Gln-Ser

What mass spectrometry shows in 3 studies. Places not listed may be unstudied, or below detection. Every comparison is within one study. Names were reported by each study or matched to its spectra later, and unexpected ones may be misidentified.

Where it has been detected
• jejunum lumen (Homo sapiens) — 1 study
• intestinal lumen (Homo sapiens) — 1 study
• stool (Homo sapiens) — 1 study
• cecal contents (Mus musculus) — 1 study
• cecal contents (Mus musculus with Eggerthella lenta) — 1 study
• large intestine contents (Mus musculus) — 1 study
• large intestine contents (Mus musculus with Eggerthella lenta) — 1 study
• small intestine contents (Mus musculus) — 1 study
• small intestine contents (Mus musculus with Eggerthella lenta) — 1 study